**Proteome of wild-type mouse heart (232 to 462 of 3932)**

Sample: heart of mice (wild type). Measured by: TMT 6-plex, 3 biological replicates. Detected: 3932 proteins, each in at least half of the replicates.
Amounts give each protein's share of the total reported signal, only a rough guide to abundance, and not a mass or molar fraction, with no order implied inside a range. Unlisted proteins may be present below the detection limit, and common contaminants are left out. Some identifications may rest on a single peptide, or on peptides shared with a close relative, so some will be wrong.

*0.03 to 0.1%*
Gene name	Description
9030617O03Rik	RIKEN cDNA 9030617O03 gene
Acad9	Complex I assembly factor ACAD9, mitochondrial
Acadsb	Short/branched chain specific acyl-CoA dehydrogenase, mitochondrial
Aco1	Cytoplasmic aconitate hydratase
Acot13	Acyl-coenzyme A thioesterase 13
Acot9	Acyl-coenzyme A thioesterase 9, mitochondrial
Acta2	Actin, aortic smooth muscle
Actn4	Alpha-actinin-4
Adh5	Alcohol dehydrogenase class-3
Adk	Adenosine kinase
Afg3l2	Mitochondrial inner membrane m-AAA protease component AFG3L2
Ak3	GTP:AMP phosphotransferase AK3, mitochondrial
Akr1b10	Aldo-keto reductase family 1, member B10 (aldose reductase)
Akr7a2	Aflatoxin B1 aldehyde reductase member 2
Aldh5a1	Succinate-semialdehyde dehydrogenase, mitochondrial
Apoa4	Apolipoprotein A-IV
Apool	MICOS complex subunit Mic27
Arhgdia	Rho GDP-dissociation inhibitor 1
Atad3a	ATPase family AAA domain-containing protein 3A
Atp1a2	Sodium/potassium-transporting ATPase subunit alpha-2
Atp1b1	Sodium/potassium-transporting ATPase subunit beta-1
Atp5f1e	ATP synthase F(1) complex subunit epsilon, mitochondrial
Atp5mf	ATP synthase F(0) complex subunit f, mitochondrial
Atp5mg	ATP synthase F(0) complex subunit g, mitochondrial
Atpif1	ATPase inhibitor, mitochondrial
Auh	Methylglutaconyl-CoA hydratase, mitochondrial
Bag3	BAG family molecular chaperone regulator 3
Bcat2	Branched-chain-amino-acid aminotransferase, mitochondrial
Bckdha	2-oxoisovalerate dehydrogenase subunit alpha, mitochondrial
Bckdhb	2-oxoisovalerate dehydrogenase subunit beta, mitochondrial
Bphl	Serine hydrolase BPHL
C1qbp	Complement component 1 Q subcomponent-binding protein, mitochondrial
Cand2	Cullin-associated NEDD8-dissociated protein 2
Canx	Calnexin
Cat	Catalase
Cavin4	Caveolae-associated protein 4
Cbr4	3-oxoacyl-[acyl-carrier-protein] reductase
Cct2	T-complex protein 1 subunit beta
Cct3	T-complex protein 1 subunit gamma
Cct4	T-complex protein 1 subunit delta
Cct5	T-complex protein 1 subunit epsilon
Cct6a	T-complex protein 1 subunit zeta
Cct7	T-complex protein 1 subunit eta
Cct8	T-complex protein 1 subunit theta
Cd36	Platelet glycoprotein 4
Ces1c	Carboxylesterase 1C
Ces1d	Carboxylesterase 1D
Cfl1	Cofilin-1
Cfl2	Cofilin-2
Cisd1	CDGSH iron-sulfur domain-containing protein 1
Ckb	Creatine kinase B-type
Clip1	CAP-Gly domain-containing linker protein 1
Clybl	Citramalyl-CoA lyase, mitochondrial
Cmya5	Cardiomyopathy-associated protein 5
Col6a1	Collagen alpha-1(VI) chain
Col6a2	Collagen alpha-2(VI) chain
Coq6	Ubiquinone biosynthesis monooxygenase COQ6, mitochondrial
Coq9	Ubiquinone biosynthesis protein COQ9, mitochondrial
Crip2	Cysteine-rich protein 2
Ctnna3	Catenin alpha-3
Ctsd	Cathepsin D
Dbi	Acyl-CoA-binding protein
Dcn	Decorin
Ddb1	DNA damage-binding protein 1
Dhrs4	Dehydrogenase/reductase SDR family member 4
Dnm1l	Dynamin-1-like protein
Dpysl2	Dihydropyrimidinase-related protein 2
Dstn	Destrin
Eef1a1	Elongation factor 1-alpha 1
Eef1g	Elongation factor 1-gamma
Ehd1	EH domain-containing protein 1
Ehd4	EH domain-containing protein 4
Eif5a	Eukaryotic translation initiation factor 5A-1
Eno1	Alpha-enolase
Eprs1	Bifunctional glutamate/proline--tRNA ligase
Esd	S-formylglutathione hydrolase
Fahd1	Oxaloacetate tautomerase FAHD1, mitochondrial
Fech	Ferrochelatase, mitochondrial
Fga	Fibrinogen alpha chain
Fgb	Fibrinogen beta chain
Fgg	Fibrinogen gamma chain
Fkbp3	Peptidyl-prolyl cis-trans isomerase FKBP3
Fkbp4	Peptidyl-prolyl cis-trans isomerase FKBP4
Flna	Filamin-A
Flnb	Filamin-B
Gapdh	Glyceraldehyde-3-phosphate dehydrogenase
Gart	Trifunctional purine biosynthetic protein adenosine-3
Gc	Vitamin D-binding protein
Gdi2	Rab GDP dissociation inhibitor beta
Gfm1	Elongation factor G, mitochondrial
Glo1	Lactoylglutathione lyase
Glod4	Glyoxalase domain-containing protein 4
Gm20390	Nucleoside diphosphate kinase
Gpd1	Glycerol-3-phosphate dehydrogenase [NAD(+)], cytoplasmic
Gpx4	Glutathione peroxidase
Grpel1	GrpE protein homolog 1, mitochondrial
Gstk1	Glutathione S-transferase kappa 1
Gstm2	Glutathione S-transferase Mu 2
Gstp1	Glutathione S-transferase P 1
Gys1	Glycogen [starch] synthase, muscle
H1-0	Histone H1.0
H1-2	Histone H1.2
H2bc9	Histone H2B type 1-H
Hba-a1	Alpha globin 1
Hbbt1	Beta-globin
Hibadh	3-hydroxyisobutyrate dehydrogenase, mitochondrial
Hmgb1	High mobility group protein B1
Hmgcl	Hydroxymethylglutaryl-CoA lyase, mitochondrial
Hnrnpa2b1	Heterogeneous nuclear ribonucleoproteins A2/B1
Hnrnpa3	Heterogeneous nuclear ribonucleoprotein A3
Hnrnpm	Heterogeneous nuclear ribonucleoprotein M
Hsd17b10	17beta-hydroxysteroid dehydrogenase type 10/short chain L-3-hydroxyacyl-CoA dehydrogenase
Hsd17b4	Peroxisomal multifunctional enzyme type 2
Hsp90aa1	Heat shock protein HSP 90-alpha
Hspb1	Heat shock protein beta-1
Ilk	Scaffold protein ILK
Kars	Lysine--tRNA ligase
Klhl41	Kelch-like protein 41
Kng1	Kininogen-1
Kpnb1	Importin subunit beta-1
Kyat3	Kynurenine--oxoglutarate transaminase 3
Lama4	Laminin subunit alpha-4
Lamb2	Laminin subunit beta-2
Lap3	Cytosol aminopeptidase
Lmo7	LIM domain only 7
Lta4h	Leukotriene A-4 hydrolase
Maob	Amine oxidase [flavin-containing] B
Me1	NADP-dependent malic enzyme
Me3	NADP-dependent malic enzyme, mitochondrial
Micos13	MICOS complex subunit MIC13
Mmut	Methylmalonyl-CoA mutase, mitochondrial
Mpc2	Mitochondrial pyruvate carrier 2
Mpi	Mannose-6-phosphate isomerase
Mybpc3	Myosin-binding protein C, cardiac-type
Myh11	Myosin-11
Myh7	Myosin-7
Myl4	Myosin light chain 4
Myo1c	Unconventional myosin-Ic
Nampt	Nicotinamide phosphoribosyltransferase
Ndufa12	NADH dehydrogenase [ubiquinone] 1 alpha subcomplex subunit 12
Ndufa2	NADH dehydrogenase [ubiquinone] 1 alpha subcomplex subunit 2
Ndufa5	NADH dehydrogenase [ubiquinone] 1 alpha subcomplex subunit 5
Ndufa8	NADH dehydrogenase [ubiquinone] 1 alpha subcomplex subunit 8
Ndufb10	NADH dehydrogenase [ubiquinone] 1 beta subcomplex subunit 10
Ndufb4	NADH dehydrogenase [ubiquinone] 1 beta subcomplex subunit 4
Ndufb5	NADH dehydrogenase [ubiquinone] 1 beta subcomplex subunit 5, mitochondrial
Ndufb9	NADH dehydrogenase [ubiquinone] 1 beta subcomplex subunit 9
Ndufs4	NADH dehydrogenase [ubiquinone] iron-sulfur protein 4, mitochondrial
Ndufs5	NADH dehydrogenase [ubiquinone] iron-sulfur protein 5
Ndufs7	NADH dehydrogenase [ubiquinone] iron-sulfur protein 7, mitochondrial
Nqo1	NAD(P)H dehydrogenase [quinone] 1
Nrap	Nebulin-related-anchoring protein
Nt5c3a	Cytosolic 5'-nucleotidase 3A
Oat	Ornithine aminotransferase, mitochondrial
Pabpc4	Polyadenylate-binding protein
Pacsin2	Protein kinase C and casein kinase substrate in neurons protein 2
Park7	Parkinson disease protein 7 homolog
Pcx	Pyruvate carboxylase
Pdcd6ip	Programmed cell death 6-interacting protein
Pdhx	Pyruvate dehydrogenase protein X component, mitochondrial
Pebp1	Phosphatidylethanolamine-binding protein 1
Pfn1	Profilin-1
Phb1	Prohibitin 1
Pitrm1	Presequence protease, mitochondrial
Plg	Plasminogen
Plin3	Perilipin-3
Ppif	Peptidyl-prolyl cis-trans isomerase F, mitochondrial
Ppp2r1a	Serine/threonine-protein phosphatase 2A 65 kDa regulatory subunit A alpha isoform
Prdx3	Thioredoxin-dependent peroxide reductase, mitochondrial
Prdx6	Peroxiredoxin-6
Prkar2a	Protein kinase, cAMP dependent regulatory, type II alpha
Psmc3	26S proteasome regulatory subunit 6A
Psmd1	26S proteasome non-ATPase regulatory subunit 1
Psmd2	26S proteasome non-ATPase regulatory subunit 2
Ptges2	Prostaglandin E synthase 2
Ptgr2	Prostaglandin reductase 2
Rab1a	Ras-related protein Rab-1A
Rack1	Small ribosomal subunit protein RACK1
Ran	GTP-binding nuclear protein Ran
Rdx	Radixin
Reep5	Receptor expression-enhancing protein
Rmdn1	Regulator of microtubule dynamics protein 1
Rnh1	Ribonuclease inhibitor
Rpl13	Large ribosomal subunit protein eL13
Rpl13a	Large ribosomal subunit protein uL13
Rpl24	Large ribosomal subunit protein eL24
Rpl26	Large ribosomal subunit protein uL24
Rpl5	Large ribosomal subunit protein uL18
Rpl6	Large ribosomal subunit protein eL6
Rpl7	Large ribosomal subunit protein uL30
Rpl7a	Large ribosomal subunit protein eL8
Rpl8	Large ribosomal subunit protein uL2
Rps11	Small ribosomal subunit protein uS17
Rps13	Small ribosomal subunit protein uS15
Rps16	Small ribosomal subunit protein uS9
Rps19	Small ribosomal subunit protein eS19
Rps2	Small ribosomal subunit protein uS5
Rps3	Small ribosomal subunit protein uS3
Rps3a	Small ribosomal subunit protein eS1
Rps4x	Small ribosomal subunit protein eS4
Rps7	Small ribosomal subunit protein eS7
Rps9	Small ribosomal subunit protein uS4
Rrbp1	Ribosome-binding protein 1
Serpina1e	Alpha-1-antitrypsin 1-5
Serpina3k	Serine (or cysteine) peptidase inhibitor, clade A, member 3K
Serpinb6a	Serine (or cysteine) peptidase inhibitor, clade B, member 6a
Serpinc1	Antithrombin-III
Serpinh1	Serpin H1
Slc25a20	Mitochondrial carnitine/acylcarnitine carrier protein
Slc25a5	ADP/ATP translocase 2
Slc8a1	Sodium/calcium exchanger 1
Speg	Striated muscle-specific serine/threonine-protein kinase
Spr	Sepiapterin reductase
Spta1	Spectrin alpha chain, erythrocytic 1
Sptb	Spectrin beta chain
Synpo2	Synaptopodin-2
Tagln2	Transgelin-2
Taldo1	Transaldolase
Tcp1	T-complex protein 1 subunit alpha
Tfam	Transcription factor A, mitochondrial
Tgm2	Protein-glutamine gamma-glutamyltransferase 2
Timm44	Mitochondrial import inner membrane translocase subunit TIM44
Tkt	Transketolase
Tmod1	Tropomodulin-1
Tomm70	Mitochondrial import receptor subunit TOM70
Tpm4	Tropomyosin alpha-4 chain
Txlnb	Beta-taxilin
Txn	Thioredoxin
Unc45b	Protein unc-45 homolog B
Uqcrq	Cytochrome b-c1 complex subunit 8
Vwa8	von Willebrand factor A domain-containing protein 8